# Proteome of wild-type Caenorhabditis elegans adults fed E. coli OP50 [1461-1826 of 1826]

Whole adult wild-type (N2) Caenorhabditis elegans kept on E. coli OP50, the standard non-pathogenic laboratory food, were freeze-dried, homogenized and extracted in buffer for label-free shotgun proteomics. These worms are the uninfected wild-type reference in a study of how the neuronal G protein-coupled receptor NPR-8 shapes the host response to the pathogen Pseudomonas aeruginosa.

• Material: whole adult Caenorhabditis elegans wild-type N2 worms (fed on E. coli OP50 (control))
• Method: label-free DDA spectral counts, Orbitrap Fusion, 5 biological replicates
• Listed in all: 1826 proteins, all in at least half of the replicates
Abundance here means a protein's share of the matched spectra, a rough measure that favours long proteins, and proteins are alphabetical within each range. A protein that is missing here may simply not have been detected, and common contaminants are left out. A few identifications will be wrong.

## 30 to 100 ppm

| Symbol | Protein id | Name |
| --- | --- | --- |
| aakg-2 | O02168 | CBS domain-containing protein |
| abi-1 | Q10929 | SH3 domain-containing protein |
| acs-4 | Q20121 | long-chain-fatty-acid--CoA ligase |
| agef-1 | G5EFH7 | AGEF-1, isoform a |
| ain-2 | H2KY58 | AIN-2, isoform d |
| alg-1 | G5EES3 | Protein argonaute |
| alkb-8 | Q9U3P9 | Fe2OG dioxygenase domain-containing protein |
| aman-1 | Q20829 | Alpha-mannosidase |
| aps-1 | O16369 | AP complex subunit sigma |
| arr-1 | P51485 | Beta-arrestin arr-1 |
| asps-1 | Q17425 | TUG ubiquitin-like domain-containing protein |
| atg-3 | Q9N369 | Autophagy-related protein 3 |
| B0001.4 | Q17413 | Probable uridine-cytidine kinase |
| B0024.11 | Q17426 | Putative pseudouridine synthase B0024.11 |
| B0564.2 | Q17527 | B0564.2, isoform a |
| bbln-1 | Q18012 | Bublin coiled-coil protein |
| bca-1 | Q22460 | Beta carbonic anhydrase 1 |
| bca-2 | D3NQA9 | BCA-2, isoform d |
| bcas-2 | Q22417 | Pre-mRNA-splicing factor SPF27 |
| bmk-1 | G5ECF4 | Kinesin-like protein |
| bub-1 | Q21776 | Mitotic checkpoint serine/threonine-protein kinase bub-1 |
| bud-31 | P34313 | Protein BUD31 homolog |
| C01A2.4 | O02208 | Charged multivesicular body protein 2b |
| C01B10.6 | H2KYC9 | C01B10.6, isoform a |
| C01B4.6 | G5ECR6 | Aldose 1-epimerase |
| C01G10.7 | Q93167 | Citramalyl-CoA lyase, mitochondrial |
| C02B10.4 | O44444 | RRM domain-containing protein |
| C02F5.3 | P34280 | Uncharacterized GTP-binding protein C02F5.3 |
| C08B11.9 | Q09227 | Uncharacterized protein C08B11.9 |
| C10C5.3 | Q17898 | Aminoacylase-1 |
| C10C5.4 | Q17899 | Aminoacylase-1 |
| C11D2.7 | Q8MXH7 | PUA domain-containing protein |
| C17C3.1 | B0M0L9 | Palmitoyl-CoA hydrolase |
| C18C4.5 | H2KYV8 | C18C4.5, isoform b |
| C29E4.12 | Q8MNU8 | Protein FMC1 homolog |
| C32E8.9 | P91130 | Ethylmalonyl-CoA decarboxylase |
| C33A12.3 | Q18357 | C33A12.3, isoform a |
| C33F10.14 | Q5DX36 | Protein HTATIP2 |
| C39B5.5 | C2BR91 | Cystatin domain-containing protein |
| C44E4.5 | A6PVA1 | NudC domain-containing protein 1 |
| C45G9.5 | Q09278 | Uncharacterized protein C45G9.5 |
| C50F2.4 | P91177 | DUF281 domain-containing protein |
| C50F4.16 | Q95ZW9 | Uridine diphosphate glucose pyrophosphatase NUDT14 |
| C53H9.2 | O01826 | C53H9.2, isoform a |
| C56A3.5 | Q18877 | Leucine-rich repeat-containing protein |
| cas-2 | O02096 | Adenylyl cyclase-associated protein |
| ccz-1 | Q9XVL8 | Vacuolar fusion protein CCZ1 homolog |
| cdc-42 | Q05062 | Cell division control protein 42 homolog |
| cdc-5l | G5EFC4 | Cell division cycle 5-like protein |
| cdd-1 | Q22922 | Cytidine deaminase |
| cdkr-3 | Q9U2Y2 | CDK5RAP3 protein homolog |
| cdl-1 | Q09599 | Histone RNA hairpin-binding protein |
| cec-1 | P34618 | Chromo domain-containing protein cec-1 |
| cee-1 | Q19824 | Conserved Edge Expressed protein |
| CELE_D1022.4 | Q18926 | Dienelactone hydrolase domain-containing protein |
| CELE_D1086.10 | B1Q273 | D1086.10, isoform c |
| CELE_D1086.11 | C6KRN4 | D1086.11, isoform b |
| CELE_D1086.7 | O62125 | CW domain-containing protein |
| CELE_D2030.2 | P90788 | D2030.2, isoform a |
| CELE_E02D9.1 | Q8MXD9 | E02D9.1, isoform c |
| CELE_F07A11.5 | Q19133 | Ribokinase |
| CELE_F08F3.4 | Q22945 | L-threonine 3-dehydrogenase, mitochondrial |
| CELE_F10A3.17 | A7LPJ5 | DUF38 domain-containing protein |
| CELE_F13H8.3 | Q19431 | Inosine/uridine-preferring nucleoside hydrolase domain-containing protein |
| CELE_F17E9.4 | O61522 | TransThyretin-Related family domain |
| CELE_F18A1.7 | Q19536 | Chondroitin proteoglycan 4 domain-containing protein |
| CELE_F23D12.11 | C6KRL2 | GLOBIN domain-containing protein |
| CELE_F26F4.12 | Q95QI6 | ANK_REP_REGION domain-containing protein |
| CELE_F28H7.3 | Q19891 | Fungal lipase-type domain-containing protein |
| CELE_F31D4.2 | O45417 | Sugar phosphate phosphatase |
| CELE_F35D11.4 | Q20034 | CYTH domain-containing protein |
| CELE_F37C4.6 | O61196 | F37C4.6, isoform a |
| CELE_F39H11.1 | P90867 | Craniofacial development protein 1 |
| CELE_F40G9.17 | C0Z1Y9 | 26S proteasome non-ATPase regulatory subunit 10 |
| CELE_F44E5.4 | G5ECU5 | Heat shock protein 70 |
| CELE_F45F2.9 | E1B6Q7 | F45F2.9, isoform b |
| CELE_F52C12.2 | Q95X18 | Probable ribosome biogenesis protein CELE_F52C12.2 |
| CELE_F52E1.14 | Q2PJ97 | ZP domain-containing protein |
| CELE_F52E4.5 | Q20675 | Fucose-specific lectin |
| CELE_F53H1.4 | O45075 | F53H1.4, isoform a |
| CELE_F55G11.2 | Q9XUD8 | CUB-like domain-containing protein |
| CELE_F56D5.6 | I2HAJ8 | Dentin sialophosphoprotein-like |
| CELE_H06I04.3 | Q5CCJ2 | Putative rRNA methyltransferase |
| CELE_H14E04.2 | H2L0A4 | Winged helix-turn-helix domain-containing protein |
| CELE_H34I24.2 | O76672 | CUB domain-containing protein |
| CELE_K04C2.2 | Q21210 | DNA polymerase V |
| CELE_K05C4.5 | Q9XUU8 | WD_REPEATS_REGION domain-containing protein |
| CELE_K07C5.2 | Q21274 | NADP-dependent oxidoreductase domain-containing protein |
| CELE_K10C3.5 | O17944 | K10C3.5, isoform a |
| CELE_M01B12.4 | H2KZB7 | M01B12.4, isoform c |
| CELE_M18.3 | Q21555 | Asparagine synthetase domain-containing protein |
| CELE_R09F10.1 | Q23030 | Papain family cysteine protease |
| CELE_R119.3 | O61709 | DeHydrogenases, Short chain |
| CELE_R12C12.5 | Q21959 | Charged multivesicular body protein 4b |
| CELE_T03D8.6 | B5BM47 | T03D8.6, isoform b |
| CELE_T21D12.12 | O16784 | BPTI/Kunitz inhibitor domain-containing protein |
| CELE_T23G7.3 | Q22705 | G-patch domain-containing protein |
| CELE_T24A6.20 | Q965J1 | YitH/HolE acetyltransferase (GNAT) domain-containing protein |
| CELE_T25G3.3 | Q22792 | 60S ribosomal export protein NMD3 |
| CELE_T26E3.4 | O18131 | RWD domain-containing protein |
| CELE_T27A3.6 | P91500 | Molybdopterin synthase catalytic subunit |
| CELE_W02A11.1 | G5EGR8 | tRNA (adenine(58)-N(1))-methyltransferase catalytic subunit TRMT61A |
| CELE_W03F8.4 | O44566 | EKC/KEOPS complex subunit TPRKB |
| CELE_W06B4.2 | Q23195 | N-acetyl-D-glucosamine kinase |
| CELE_W09D10.4 | O18183 | Protein phosphatase |
| CELE_Y105C5A.8 | Q2HQL2 | Y105C5A.8, isoform a |
| CELE_Y105E8A.11 | Q9NEY7 | BolA-like protein 3 |
| CELE_Y41D4A.5 | Q95Y26 | Protein-tyrosine-phosphatase |
| CELE_Y47D3A.29 | C7IVS4 | DNA polymerase |
| CELE_Y49E10.18 | Q9XTU3 | Fungal lipase-type domain-containing protein |
| CELE_Y50D7A.10 | Q8IAA5 | ADF-H domain-containing protein |
| CELE_Y54G11A.7 | Q9XW01 | Tetratricopeptide repeat protein 38 |
| CELE_Y56A3A.19 | Q9U241 | Acyl carrier protein |
| CELE_Y57E12AL.6 | Q9N336 | Uncharacterized protein |
| CELE_Y65B4A.8 | Q9BL56 | Cytidyltransferase-like domain-containing protein |
| CELE_Y69A2AR.16 | Q95XI7 | Y69A2AR.16, isoform a |
| CELE_Y71H2AM.20 | Q9BL35 | Serine/threonine-protein phosphatase 2A activator |
| CELE_Y71H2AM.6 | Q9BL36 | Y71H2AM.6, isoform a |
| CELE_Y71H2B.5 | Q9N4F1 | Aminotran_5 domain-containing protein |
| CELE_Y82E9BR.18 | Q9BKR5 | Nuclear export mediator factor NEMF |
| CELE_ZK228.3 | O46009 | YitH/HolE acetyltransferase (GNAT) domain-containing protein |
| CELE_ZK228.4 | A5Z2W6 | ZK228.4, isoform b |
| CELE_ZK546.2 | Q23526 | ZK546.2, isoform a |
| cest-25 | Q9BL43 | Carboxylesterase type B domain-containing protein |
| cisd-3.2 | Q9BKQ9 | Iron-binding zinc finger CDGSH type domain-containing protein |
| ckc-1 | Q22820 | CKC-1, isoform a |
| clec-41 | P90732 | Cubilin |
| clec-50 | Q9XUL7 | C-type lectin domain-containing protein |
| clp-7 | Q9N4B1 | CLP-7, isoform a |
| cls-2 | P32744 | Protein CLASP-2 |
| copz-1 | O17901 | Probable coatomer subunit zeta |
| coq-5 | P34666 | 2-methoxy-6-polyprenyl-1,4-benzoquinol methylase, mitochondrial |
| cpf-1 | Q19864 | Cleavage stimulation factor 50 kDa subunit |
| cpf-2 | O45577 | RRM domain-containing protein |
| ctg-1 | O17907 | Protein ctg-1 |
| cth-1 | K8ESE2 | cystathionine gamma-lyase |
| cul-2 | Q17390 | Cullin-2 |
| cwc-15 | O45766 | Spliceosome-associated protein CWC15 homolog |
| cyn-11 | P52018 | Peptidyl-prolyl cis-trans isomerase 11 |
| cyn-13 | Q9U2S6 | Peptidyl-prolyl cis-trans isomerase E |
| cytb-5.1 | Q93315 | Cytochrome b5 |
| d1054.10 | Q18943 | DUF1525 domain-containing protein |
| dab-1 | Q8I4G9 | PID domain-containing protein |
| dap-3 | G5EFC8 | Small ribosomal subunit protein mS29 |
| ddb-1 | Q21554 | DNA damage-binding protein 1 |
| ddx-23 | Q95QN2 | Probable ATP-dependent RNA helicase DDX23 |
| dhfr-1 | Q93341 | Putative dihydrofolate reductase |
| dhs-3 | A5JYX5 | Protein dhs-3 |
| did-2 | Q9TXI3 | Charged multivesicular body protein 1b |
| dnc-4 | Q18194 | Dynactin subunit 4 |
| dnj-25 | G5EDJ6 | Auxilin |
| dnj-7 | P91189 | J domain-containing protein |
| dpy-18 | Q10576 | Prolyl 4-hydroxylase subunit alpha-1 |
| drh-3 | Q93413 | Helicase ATP-binding domain-containing protein |
| dur-1 | H9G2U2 | DUR-1, isoform k |
| E02H1.6 | Q09527 | Adenylate kinase isoenzyme 6 homolog |
| eat-6 | P90735 | Sodium/potassium-transporting ATPase subunit alpha |
| eea-1 | G5ED80 | EEA-1, isoform a |
| eif-1.a | Q9TXU7 | Eukaryotic translation initiation factor 4C |
| evl-14 | G5EC05 | Cnd1 domain-containing protein |
| exc-4 | Q8WQA4 | Chloride intracellular channel exc-4 |
| exl-1 | O45405 | Chloride intracellular channel exl-1 |
| exos-9 | Q20128 | EXOS-9, isoform a |
| F01G4.6 | P40614 | Phosphate carrier protein, mitochondrial |
| F10C2.4 | P90829 | DNA polymerase delta catalytic subunit |
| F15G9.1 | Q10033 | Uncharacterized protein F15G9.1 |
| F44B9.8 | P34429 | Probable replication factor C subunit 5 |
| F59B2.3 | P34480 | N-acetylglucosamine-6-phosphate deacetylase |
| fahd-1 | P34673 | Oxaloacetate tautomerase fahd-1, mitochondrial |
| far-3 | Q19478 | Fatty-acid and retinol-binding protein 1 |
| fbxa-72 | O17135 |  |
| fdps-1 | O62336 | Farnesyl pyrophosphate synthase |
| fdx-2 | Q9NA32 | 2Fe-2S ferredoxin-type domain-containing protein |
| fkb-3 | O16309 | Peptidyl-prolyl cis-trans isomerase |
| frh-1 | Q9TY03 | Frataxin, mitochondrial |
| fust-1 | Q18265 | RNA-binding protein FUS |
| gbf-1 | G5EGS5 | Golgi-specific brefeldin A-resistance guanine nucleotide exchange factor 1 homolog |
| gei-17 | Q94361 | E3 SUMO-protein ligase gei-17 |
| ges-1 | Q04457 | Gut esterase 1 |
| ggtb-1 | P41992 | Probable geranylgeranyl transferase type-2 subunit beta |
| gld-1 | Q17339 | Female germline-specific tumor suppressor gld-1 |
| glrx-21 | Q9N4P2 | GLRX-21, isoform a |
| gly-8 | O45293 | Probable N-acetylgalactosaminyltransferase 8 |
| gna-1 | Q17427 | Glucosamine 6-phosphate N-acetyltransferase |
| gob-1 | Q9XTQ5 | Trehalose-phosphatase |
| gsp-3/gsp-4 | O02658 | Serine/threonine-protein phosphatase PP1-gamma |
| gst-24 | Q93694 | glutathione transferase |
| haao-1 | Q19341 | 3-hydroxyanthranilate 3,4-dioxygenase |
| herc-1 | Q9BL11 | HERC-1, isoform a |
| his-3 | P09588 | Histone H2A |
| hmg-12 | G5EDQ2 | High mobility group protein hmg-12 |
| hpo-11 | G5ED17 | Protein kinase domain-containing protein |
| hpo-31 | Q93795 | CCA tRNA nucleotidyltransferase 1, mitochondrial |
| hpo-40 | Q23647 | Hypersensitive to pore-forming toxin protein 40 |
| hrde-1 | Q09249 | Argonaute protein hrde-1 |
| hrpf-2 | Q8MXR2 | HRPF-2, isoform a |
| htz-1 | Q27511 | Histone H2A.V |
| ipla-1 | G5EEM9 | Intracellular phospholipase A1 |
| isw-1 | P41877 | Chromatin-remodeling complex ATPase chain isw-1 |
| itsn-1 | Q9U2T9 | ITSN-1, isoform a |
| K07C11.7 | Q21268 | UPF0046 protein K07C11.7 |
| kin-1 | P21137 | cAMP-dependent protein kinase catalytic subunit |
| lec-1 | P36573 | 32 kDa beta-galactoside-binding lectin |
| lelo-1 | Q22757 | GSKIP domain-containing protein |
| let-413 | O61967 | Protein Scribble homolog let-413 |
| let-502 | P92199 | Rho-associated protein kinase let-502 |
| lias-1 | Q21452 | Lipoyl synthase, mitochondrial |
| lmd-3 | Q3Y409 | LMD-3, isoform c |
| lmtr-2 | Q9N2U6 | Ragulator complex protein LAMTOR2 homolog |
| lpd-5 | Q9N4L8 | NADH dehydrogenase [ubiquinone] iron-sulfur protein 4, mitochondrial |
| lron-7 | H2L0D5 | LRRCT domain-containing protein |
| lsm-6 | Q95XN6 | U6 snRNA-associated Sm-like protein LSm6 |
| lys-1 | O62415 | Lysozyme-like protein 1 |
| lys-5 | Q20967 | Lysozyme-like protein 5 |
| maph-1.3 | Q18494 | Microtubule-associated protein futsch |
| mdt-15 | Q21955 | Mediator of RNA polymerase II transcription subunit 15 |
| mec-12 | P91910 | Tubulin alpha-3 chain |
| metr-1 | Q09582 | Probable methionine synthase |
| mix-1 | Q09591 | Mitotic chromosome and X-chromosome-associated protein mix-1 |
| moc-1 | G5EGH2 | MoaB/Mog domain-containing protein |
| mop-25.1 | Q21643 | MOP-25.1, isoform a |
| mppb-1 | Q23295 | Mitochondrial-processing peptidase subunit beta |
| mrps-10 | Q9XWV5 | Small ribosomal subunit protein uS10m |
| mrps-15 | Q9NAP9 | Small ribosomal subunit protein uS15m |
| mrps-23 | P34748 | Small ribosomal subunit protein mS23 |
| mrps-26 | Q95QS3 | Small ribosomal subunit protein mS26 |
| mrps-31 | Q09261 | Small ribosomal subunit protein mS31 |
| mrps-6 | O61791 | Small ribosomal subunit protein bS6m |
| mrps-7 | Q95Q11 | Small ribosomal subunit protein uS7m |
| msh-2 | Q9TXR4 | DNA mismatch repair proteins mutS family domain-containing protein |
| msh-6 | Q9N3T8 | DNA mismatch repair protein |
| nas-11 | Q21432 | Zinc metalloproteinase nas-11 |
| natc-1 | O17003 | Protein MAK10 homolog |
| ncs-2 | P36609 | Neuronal calcium sensor 2 |
| ndx-4 | Q9U2M7 | Bis(5'-nucleosyl)-tetraphosphatase [asymmetrical] |
| nono-1 | B3GWA1 | NONO-1, isoform a |
| nos-3 | O18218 | Nanos-type domain-containing protein |
| npp-11 | O01576 | Nsp1_C domain-containing protein |
| npp-18 | O45933 | Nucleoporin SEH1 |
| nspg-13 | Q95Y28 | DUF19 domain-containing protein |
| nst-1 | Q21086 | Guanine nucleotide-binding protein-like 3 homolog |
| ntl-2 | Q10923 | NTL-2, isoform a |
| ntl-9 | Q18224 | CCR4-NOT transcription complex subunit 9 |
| nuaf-3 | B2MZC3 | NADH dehydrogenase [ubiquinone] 1 alpha subcomplex assembly factor 3 |
| nxf-1 | Q9XVS7 | Nuclear RNA export factor 1 |
| ost-1 | P34714 | SPARC |
| pab-2 | Q19579 | Polyadenylate-binding protein |
| pap-1 | Q9U2P3 | Poly(A) polymerase |
| par-6 | Q9NAN2 | Partitioning defective protein 6 |
| pars-2 | O45869 | PARS-2, isoform a |
| pat-10 | G5EF37 | EF-hand domain-containing protein |
| patr-1 | Q20374 | Protein PAT1 homolog 1 |
| pcp-5 | P34676 | Prolyl carboxy peptidase like protein 5 |
| pcyt-2.1 | A9D2X7 | ethanolamine-phosphate cytidylyltransferase |
| pdpr-1 | Q9U300 | DAO domain-containing protein |
| pes-4 | Q95Y67 | K Homology domain-containing protein |
| pgam-5 | Q09422 | Serine/threonine-protein phosphatase Pgam5, mitochondrial |
| phip-1 | P90861 | Sex-regulated protein janus-B |
| pinn-1 | Q9N492 | Peptidyl-prolyl cis-trans isomerase |
| plrg-1 | G5EEL2 | PLRG-1, isoform a |
| pmk-1 | Q17446 | Mitogen-activated protein kinase pmk-1 |
| ppfr-2 | P91198 | Protein Phosphatase Four Regulatory subunit |
| pph-4.1 | Q9XW79 | Serine/threonine-protein phosphatase 4 catalytic subunit 1 |
| ppk-2 | Q9BL73 | 1-phosphatidylinositol-5-phosphate 4-kinase |
| pqn-24 | O01876 | Prion-like-(Q/N-rich)-domain-bearing protein |
| pqn-52 | G4SL51 | PQN-52, isoform c |
| prmt-3 | O02325 | PRMT-3, isoform a |
| pro-3 | Q9NEU2 | Protein SDA1 homolog |
| prp-6 | Q9GRZ2 | Pre-mRNA-processing factor 6 |
| ptp-2 | G5EC24 | Tyrosine-protein phosphatase non-receptor type ptp-2 |
| ptps-1 | O02058 | Putative 6-pyruvoyl tetrahydrobiopterin synthase |
| pycr-4 | Q20848 | Putative pyrroline-5-carboxylate reductase 4 |
| qns-1 | F3Y5P6 | Glutamine-dependent NAD(+) synthetase |
| R05D3.9/R05D3.10 | P34542 | Uncharacterized protein R05D3.9 |
| R74.7 | Q22031 | Putative tRNA (cytidine(32)/guanosine(34)-2'-O)-methyltransferase |
| rab-10 | Q94148 | Ras-related protein Rab-10 |
| rae-1 | Q93454 | mRNA export factor rae-1 |
| rbm-42 | Q9N394 | RNA-binding protein 42 |
| rde-4 | G5EBF5 | DRBM domain-containing protein |
| repo-1 | Q19335 | Splicing factor 3A subunit 2 |
| rfc-4 | P53016 | Replication factor C subunit 4 |
| rif-1.1 | Q9XVR0 | CID domain-containing protein |
| ril-1 | O17694 | RNAi-Induced Longevity |
| rnp-2 | Q21322 | RRM domain-containing protein |
| rop-1 | Q27274 | RNA-binding protein RO60 |
| rpac-40 | Q9UAY9 | DNA-directed RNA polymerases I and III subunit RPAC1 |
| rpb-10 | Q9GR61 | DNA-directed RNA polymerases I, II, and III subunit RPABC5 |
| rpb-7 | Q9N3C9 | DNA-directed RNA polymerase II subunit RPB7 |
| rpoa-1 | G5ED21 | DNA-directed RNA polymerase |
| rrsr-1 | Q9XVT0 | Ribosome biogenesis regulatory protein homolog |
| rsd-3 | Q18453 | ENTH domain-containing protein |
| rskn-2 | Q18846 | Putative ribosomal protein S6 kinase alpha-2 |
| sao-1 | C6KRN1 | Suppressor of aph-1 |
| sbds-1 | Q23202 | Ribosome maturation protein SBDS |
| scc-2 | Q95XZ5 | Nipped-B-like protein scc-2 |
| sdha-1 | Q09508 | Succinate dehydrogenase [ubiquinone] flavoprotein subunit, mitochondrial |
| sdha-2 | O44954 | Succinate dehydrogenase [ubiquinone] flavoprotein subunit, mitochondrial |
| sec-31 | G5EFY6 | WD_REPEATS_REGION domain-containing protein |
| sek-1 | G5EDF7 | Dual specificity mitogen-activated protein kinase kinase sek-1 |
| sem-5 | P29355 | Sex muscle abnormal protein 5 |
| set-29 | Q9BPP1 | SET domain-containing protein |
| sgk-1 | Q2PJ68 | Serine/threonine-protein kinase sgk-1 |
| skr-10 | G5EG39 | Skp1-related protein |
| smc-3 | B2FDA8 | Structural maintenance of chromosomes protein 3 |
| smr-1 | Q95Y51 | SMR-1, isoform a |
| snfc-5 | Q21831 | SWI/SNF Subunit INI1 DNA binding domain-containing protein |
| spd-5 | P91349 | Spindle-defective protein 5 |
| spe-5 | Q9N5A0 | V-type proton ATPase subunit B 2 |
| spp-18 | A0A061AKY5 | Saposin B-type domain-containing protein |
| srap-1 | G5ECB4 | SRAP-1, isoform a |
| srdh-1 | Q21080 | L-serine deaminase |
| srp-7 | A9Z1L1 | SRP-7, isoform d |
| stam-1 | O01498 | Signal transducing adapter molecule 1 |
| swd-2.2 | Q18403 | WD_REPEATS_REGION domain-containing protein |
| swsn-3 | Q9BL39 | HMG box domain-containing protein |
| swsn-7 | Q09441 | SWI/SNF chromatin remodeling complex subunit swsn-7 |
| syf-1 | P91175 | Pre-mRNA-splicing factor SYF1 |
| szy-20 | G5EGU9 | Suppressor of zyg-1 protein 20 |
| T01D1.4 | P91416 | Probable inactive acireductone dioxygenase 1 |
| tag-297 | G5EFR0 | ShKT domain-containing protein |
| tag-72 | Q9XVS1 | mRNA cap guanine-N(7) methyltransferase |
| tag-96 | O01969 | TAG-96, isoform a |
| tbc-14 | O02236 |  |
| tep-1 | O46015 | TEP1-F |
| tgt-2 | Q9NEU3 | Queuine tRNA-ribosyltransferase accessory subunit 2 |
| thum-1 | O61900 | THUMP domain-containing protein |
| tli-1 | Q93565 | CUE domain-containing protein |
| tnc-2 | Q09665 | Troponin C, isoform 2 |
| tpan-1 | Q9XXE2 | Antitoxin |
| trm-2a | Q9N5L0 | tRNA (uracil(54)-C(5))-methyltransferase |
| trmt-6 | Q94416 | tRNA (adenine(58)-N(1))-methyltransferase non-catalytic subunit TRM6 |
| trpp-8 | Q9BI63 | Trafficking protein particle complex subunit 8 |
| ttb-1 | O16991 | Transcription initiation factor IIB |
| ttc-4 | Q09974 | Cns1/TTC4 wheel domain-containing protein |
| ttr-17 | Q9XWL1 | Transthyretin-like family protein |
| ttr-2 | P34500 | Transthyretin-like protein 2 |
| tufm-2 | G5EDF5 | Mitochondrial elongation factor Tu homologue |
| uba-5 | P91430 | Ubiquitin-like modifier-activating enzyme 5 |
| ubc-1 | P52478 | Ubiquitin-conjugating enzyme E2 1 |
| ubc-7 | P34477 | Probable ubiquitin-conjugating enzyme E2 7 |
| ubh-1 | Q9UAV3 | Ubiquitin carboxyl-terminal hydrolase |
| ula-1 | Q18217 | NEDD8-activating enzyme E1 regulatory subunit |
| unc-25 | G5EDB7 | Glutamic acid decarboxylase |
| unc-33 | Q01630 | Protein unc-33 |
| unc-37 | O02482 | Transcription factor unc-37 |
| unc-59 | Q9U334 | Septin |
| usp-39 | O44787 | Ubiquitin carboxyl-terminal hydrolase 39 |
| valv-1 | Q17522 | Cysteine-rich protein 1 |
| vars-1 | Q23360 | valine--tRNA ligase |
| vps-2 | Q9U2F6 | Charged multivesicular body protein 2a |
| vps-25 | Q9U354 | Vacuolar protein-sorting-associated protein 25 |
| vps-26 | O01258 | Vacuolar protein sorting-associated protein 26 |
| vps-29 | Q86D99 | Vacuolar protein sorting-associated protein 29 |
| vps-33.1 | P34260 | Vacuolar protein sorting-associated protein 33A |
| vps-36 | Q19519 | Vacuolar protein-sorting-associated protein 36 |
| wbp-2 | Q18966 | GRAM domain-containing protein |
| wdr-5.1 | Q17963 | WD repeat-containing protein wdr-5.1 |
| xrn-1 | Q9BHK7 | 5'-3' exoribonuclease 1 |
| xrn-2 | Q9U299 | 5'-3' exoribonuclease 2 homolog |
| Y54E10A.10 | Q9N3F0 | Ribosome production factor 2 homolog |
| Y54E10A.11 | Q65XX2 | E3 ubiquitin-protein ligase listerin |
| y62h9a.4 | Q9XWT4 | DUF4362 domain-containing protein |
| Y75B8A.31 | Q9XW78 | FAM172 family protein homolog Y75B8A.31 |
| ZK669.3 | Q23570 | GILT-like protein ZK669.3 |
| znf-598 | Q18782 | RING-type E3 ubiquitin transferase |
| znf-622 | Q18037 | C2H2-type domain-containing protein |